== GLYMA_19G237700, Glutathione synthetase in Glycine max ==

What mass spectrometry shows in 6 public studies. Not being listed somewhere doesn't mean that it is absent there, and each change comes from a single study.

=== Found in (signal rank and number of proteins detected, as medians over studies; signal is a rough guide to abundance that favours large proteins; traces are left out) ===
  alternative protein food | rank 850 of 4300 (1 study)
  radicle | rank 820 of 3100 (1 study)
  leaf | rank 1200 of 4500 (2 studies, 840 to 1500)
  miso (microbial community with Glycine max) | rank 660 of 1200 (1 study)
  root | rank 2200 of 5500 (1 study)

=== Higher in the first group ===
  flooding (2 days) vs non-flooded, in wild type, in roots including hypocotyl of 4-day-old soybean seedlings, cultivar Enrei: 1.9x (n=3)